Title: Chlorocebus sabaeus ACSF2 (Acyl-CoA synthetase family member 2)

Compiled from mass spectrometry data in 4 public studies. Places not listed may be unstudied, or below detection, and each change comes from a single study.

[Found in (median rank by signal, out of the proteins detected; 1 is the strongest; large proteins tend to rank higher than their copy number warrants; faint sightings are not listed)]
  Vero E6 cells (Chlorocebus sabaeus with Severe acute respiratory syndrome coronavirus 2)  #1100 of 4400 (3 studies, 1100 to 1900)
  Vero E6 cells  #1600 of 5100 (2 studies, 1100 to 2100)
  COS-7 cells  #4500 of 7900 (1 study)